**Homo sapiens LRRC14 (Leucine-rich repeat-containing protein 14)**

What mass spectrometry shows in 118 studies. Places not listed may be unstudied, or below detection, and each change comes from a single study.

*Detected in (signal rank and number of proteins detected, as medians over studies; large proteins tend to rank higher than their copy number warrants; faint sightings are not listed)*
• NCI-H660 cells  #2300 of 9500 (1 study)
• Ramos cells  #2300 of 6800 (1 study)
• PeTa cells  #1700 of 3700 (1 study)
• pancreatic duct-like organoids  #2100 of 3900 (1 study)
• pancreatic stellate cells  #2300 of 4200 (1 study)
• bone marrow mesenchymal stem cells  #2400 of 4000 (1 study)
• MEL202 R625G-DEG cells  #3400 of 7900 (1 study)
• PNT1A cells  #2800 of 5300 (1 study)
• OECM-1 cells  #3200 of 6700 (1 study)
• HCCLM3 cells  #3000 of 5800 (1 study)
• UM-UC-3 cells  #2900 of 5200 (1 study)
• hepatocytes  #2600 of 4100 (1 study)
• AML cells  #3400 of 6600 (1 study)
• THP-1 cells  #3300 of 6100 (2 studies, 3100 to 3500)
• OVCAR-8 cells  #3400 of 6300 (2 studies, 2300 to 4500)
• PC-3 cells  #3600 of 6900 (3 studies, 2400 to 3800)
• LNCaP cells  #4100 of 8800 (1 study)
• white matter  #3600 of 6900 (1 study)
• heart left ventricle  #3200 of 5500 (1 study)
• D283 Med cells  #4300 of 9600 (1 study)
• hippocampus  #3300 of 5300 (1 study)
• CA1 region of hippocampus  #3300 of 5300 (1 study)
• A549 cells (Homo sapiens with Simian adenovirus Y25 with Severe acute respiratory syndrome coronavirus 2)  #3800 of 6400 (1 study)
• mesenchymal stem cells  #3700 of 6300 (1 study)
• HMC3 cells  #4400 of 8200 (1 study)
• RKO cells  #4000 of 6600 (2 studies)
• U2OS cells  #4400 of 8000 (5 studies, 3000 to 5100)
• MM.1S cells  #4500 of 8300 (1 study)
• IMR-90 cells  #4300 of 7500 (1 study)
• iPSC-derived neurons  #4500 of 8200 (2 studies, 4300 to 4600)
• 22Rv1 cells  #3800 of 6000 (2 studies, 3300 to 4300)
• lentoid bodies  #4600 of 8700 (1 study)
• patient-derived tumoroids  #4100 of 6600 (1 study)
• articular chondrocytes  #4200 of 7200 (1 study)
• adrenal gland  #4000 of 6300 (1 study)
• MDA-MB-231 cells  #4000 of 6400 (3 studies, 3700 to 5600)
• Ewing sarcoma xenograft tumors (Homo sapiens with Mus musculus)  #3800 of 5600 (1 study)
• A549-hACE2 cells (Homo sapiens with Severe acute respiratory syndrome coronavirus 2)  #4200 of 6700 (1 study)
• MRC-5 cells (Homo sapiens with Simian adenovirus Y25 with Severe acute respiratory syndrome coronavirus 2)  #3900 of 5900 (1 study)
• LM2 cells  #4400 of 7400 (1 study)
• HT-1080 cells  #4900 of 8900 (1 study)
• induced pluripotent stem cells  #4600 of 8000 (4 studies, 4200 to 5100)
• T24 cells  #4600 of 7700 (2 studies, 3900 to 5200)
• A549-hACE2 cells  #4300 of 6700 (1 study)
• MRC-5 cells  #4000 of 5900 (1 study)
• HCT116 cells  #4300 of 6700 (1 study)
• HEK293T cells  #4900 of 8100 (7 studies, 4300 to 5900)
• AsPC-1 cells  #4400 of 6700 (1 study)
• BT-549 cells  #4500 of 7000 (1 study)
• A549 cells  #4800 of 7700 (6 studies, 3800 to 5300)
• brain  #4400 of 6300 (1 study)
• prostate cancer cells  #5400 of 9600 (1 study)
• HMy2.C1R cells  #4900 of 7700 (1 study)
• glioblastoma  #5100 of 8300 (2 studies, 3900 to 6300)
• HUVEC  #5300 of 8900 (2 studies, 4900 to 5700)
• PANC-1 cells  #5200 of 8500 (2 studies, 4500 to 6000)
• NALM-6 cells  #5200 of 8100 (1 study)
• breast tumor  #4700 of 6700 (1 study)
• foreskin fibroblasts  #5400 of 9000 (1 study)
• SH-SY5Y cells  #5600 of 9500 (2 studies, 5300 to 5900)
• SEM cells  #5200 of 8100 (1 study)
• embryoid bodies  #5500 of 9000 (1 study)
• MCF10A cells  #5000 of 7400 (3 studies, 3900 to 6000)
• H1299 cells  #5100 of 7500 (2 studies, 5000 to 5200)
• A549 cells (Homo sapiens with Influenza A virus)  #5400 of 8600 (1 study)
• induced neurons  #5500 of 8700 (2 studies, 5200 to 5900)
• HepG2 cells  #5600 of 8900 (2 studies, 5100 to 6100)
• Ewing sarcoma cells  #5100 of 7300 (1 study)
• blood outgrowth endothelial cells  #5500 of 8300 (1 study)
• embryonic stem cells  #5700 of 9000 (1 study)
• lymphoma cell lines  #5800 of 9100 (1 study)
• cultured cancer cells  #5500 of 8300 (1 study)
• medulloblastoma  #5500 of 8200 (1 study)
• Merkel cell carcinoma xenograft tumor (Homo sapiens with Mus musculus)  #6300 of 11000 (1 study)
• medulloblastoma tumor  #5600 of 8300 (1 study)
• K562 cells  #5500 of 8100 (3 studies, 4700 to 5800)
• lung endothelial cells  #5700 of 8500 (1 study)
• aortic endothelial cells  #5700 of 8600 (1 study)
• kidney tubular epithelial cells  #6000 of 9200 (1 study)
• cardiac endothelial cells  #5800 of 8400 (1 study)
• mobilized peripheral blood CD34+ cells  #5700 of 8300 (1 study)
• iPSC-derived dopaminergic neurons  #5900 of 8800 (1 study)
• kidney endothelial cells  #5800 of 8500 (1 study)
• endothelial colony forming cells  #5800 of 8300 (1 study)
• LS180 cells  #6600 of 11000 (1 study)
• liver endothelial cells  #5800 of 8400 (1 study)
• brain endothelial cells  #5900 of 8500 (1 study)
• HT-29 cells  #6200 of 9100 (3 studies, 4500 to 6200)
• DLD-1 cells  #6300 of 9300 (2 studies)

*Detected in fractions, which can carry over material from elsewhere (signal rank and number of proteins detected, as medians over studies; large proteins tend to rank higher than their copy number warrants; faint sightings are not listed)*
• Jurkat cells, extracellular vesicles  #280 of 3600 (1 study)

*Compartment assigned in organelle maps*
• cytosol  U2OS cells, NCI-H2009 cells, NCI-H727 cells, HEK293 cells, SGBS adipocytes, SGBS preadipocytes, A549 cells
• cytosol, including cytoskeleton  HCC827 cells, NCI-H322 cells, U251 cells

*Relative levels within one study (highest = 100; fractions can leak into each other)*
• pleura cancer cell lines 100, ovary cancer cell lines 75, kidney cancer cell lines 61, soft tissue cancer cell lines 58, down to esophagus cancer cell lines 35
• HCC1569 cells 100, BT-549 cells 97, SK-BR-3 cells 76, HCC1187 cells 63, down to HCC70 cells 36
• HCC1419 cells 100, HCC1143 cells 54, MDA-MB-157 cells 39, CAL-51 cells 36, down to HCC38 cells 17
• BT-549 cells 100, HCC1599 cells 90, MDA-MB-453 cells 62, HCC1937 cells 56, down to MDA-MB-468 cells 31
• SUP-B15 cells 100, ALL-SIL cells 78, MOLT-4 cells 74, REH cells 73, down to SEM cells 46
• U2OS cells 100, HEK293T cells 47, HCT116 cells 45, RPE1 cells 37

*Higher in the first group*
• cortical organoids (IDMA medium) vs undifferentiated iPSCs [10-week cortical organoids differentiated from human induced pluripotent stem cells vs human induced pluripotent stem cells (UCLiOO017-A-1 line)]: quantified only in IDMA organoid (n=3)
• embryoid body differentiation vs undifferentiated stem cells [embryoid bodies differentiated from human HS980 embryonic stem cells vs human HS980 embryonic stem cells]: 1.4× (n=3)
• auxin-induced UPF1 depletion (24 h) vs DMSO [human HCT116 cells with auxin-inducible degron-tagged UPF1]: 1.7× (n=4)
• hypoxia (1% O2, 1 week) vs normoxia (21% O2) [human HEK293 wild-type cells]: 1.7× (n=3)
• day 7 of neuronal induction vs undifferentiated iPSCs [human iPSC-derived cells carrying doxycycline-inducible NGN2, cultured feeder-free]: 1.7× (n=3)
• day 14 of neuronal induction vs undifferentiated iPSCs [human iPSC-derived cells carrying doxycycline-inducible NGN2, cultured feeder-free]: 1.8× (n=3)
• day 10 of neuronal differentiation vs undifferentiated iPSCs [human KOLF2.1J iPSCs differentiated into neurons in culture]: 1.5× (n=5)
• day 14 of neuronal differentiation vs undifferentiated iPSCs [human KOLF2.1J iPSCs differentiated into neurons in culture]: 1.7× (n=5)
• day 21 of neuronal differentiation vs undifferentiated iPSCs [human KOLF2.1J iPSCs differentiated into neurons in culture]: 1.6× (n=5)
• hepatocellular carcinoma tumor vs adjacent non-tumor tissue [liver tissue from patients with hepatocellular carcinoma]: 2.3× (n=124)
• PC3 prostate cancer cells vs benign RWPE-1 cells, both in MEM [human PC3 prostate cancer cells vs human RWPE-1 benign prostate epithelial cells]: 1.8× (n=3)
• day 8 vs day 0 of neuronal induction, 3D culture [human ReNcell neural stem cells differentiated into neurons]: 1.4× (n=2)
• day 18 vs day 0 of neuronal induction, 3D culture [human ReNcell neural stem cells differentiated into neurons]: 1.5× (n=2)

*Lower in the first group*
• chronic heat stress 39 °C for 1 day vs 37 °C, Hsp90α knockout [human HEK293T cells]: 1.8× (n=3)
• chronic heat stress 39 °C for 4 days vs 37 °C, Hsp90α knockout [human HEK293T cells]: 2.3× (n=3)
• elesclomol with CuCl2 vs vehicle (DMSO) [human HT-1080 fibrosarcoma cells]: 1.4× (n=3)
• DMAG-17 (3 days) vs untreated [proliferative early-passage human IMR90 lung fibroblasts]: 3.3× (n=3)
• day 7 of differentiation vs day 0 iPSCs [human Ff-I01 iPSCs differentiated into hepatocyte-like cells in 2D culture]: 1.4× (n=3)
• day 13 of differentiation vs day 0 iPSCs [human Ff-I01 iPSCs differentiated into hepatocyte-like cells in 2D culture]: 1.7× (n=3)
• day 17 of differentiation vs day 0 iPSCs [human Ff-I01 iPSCs differentiated into hepatocyte-like cells in 2D culture]: 3.3× (n=2)
• day 21 of differentiation vs day 0 iPSCs [human Ff-I01 iPSCs differentiated into hepatocyte-like cells in 2D culture]: 1.9× (n=3)
• LNCaP prostate cancer cells vs benign RWPE-1 cells, both in MEM [human LNCaP prostate cancer cells vs human RWPE-1 benign prostate epithelial cells]: 1.5× (n=3)
• tamoxifen-resistant (TAMR) vs parental, both serum-starved and unstimulated [human MCF7 breast cancer cells]: 2× (n=3)
• long-term zinc treatment vs untreated [human PC-3 prostate cancer cells]: 2.1× (n=3)
• long-term endurance training vs untrained, in men [vastus lateralis skeletal muscle of adult men]: 1.3× (n=9)

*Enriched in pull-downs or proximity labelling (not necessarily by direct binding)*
• PRICKLE3 miniTurboID vs miniTurboID alone [streptavidin pull-downs of biotinylated proteins from human HEK293 T-REx cells expressing miniTurboID-V5]: 3.4× (n=5)
• 673A-MA probe pull-down vs DMSO no-probe control [streptavidin pull-downs from human cells with doxycycline-induced NRAS Q61R expression after 14 days of senescence induction]: quantified only in 673A-MA probe (n=4)

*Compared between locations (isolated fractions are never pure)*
• nucleus vs cytosol, resting cells [Homo sapiens CD4+ T cells]: 2.3× lower (n=3)
• membrane/organelle fraction vs cytosol, resting cells [Homo sapiens CD4+ T cells]: 2× lower (n=3)